Aromatic-L-amino-acid decarboxylase (DDC), Sus scrofa

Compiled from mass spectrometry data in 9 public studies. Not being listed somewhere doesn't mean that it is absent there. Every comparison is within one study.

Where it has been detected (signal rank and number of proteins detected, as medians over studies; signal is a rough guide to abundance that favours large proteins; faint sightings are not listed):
• kidney — no. 36 of 3300 (1 study)
• liver — no. 450 of 1500 (1 study)
• pancreas — no. 1000 of 6500 (2 studies, 1000 to 1100)
• liver — no. 1200 of 3700 (2 studies, 830 to 1700)
• duodenum — no. 1400 of 3500 (1 study)
• caudate nucleus — no. 1900 of 5100 (1 study)
• jejunum — no. 2300 of 3500 (1 study)

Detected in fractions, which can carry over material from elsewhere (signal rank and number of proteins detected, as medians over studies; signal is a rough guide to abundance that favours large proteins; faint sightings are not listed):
• kidney, cytosol — no. 28 of 1600 (1 study)

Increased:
• born to hyperglycemic mothers vs born to normoglycemic mothers [liver of 3-day-old wild-type piglets]: 1.7-fold (n=9)

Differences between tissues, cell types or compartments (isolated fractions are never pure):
• jejunum vs proximal colon [gastrointestinal mucus of adult pig]: 1.5-fold higher (n=3)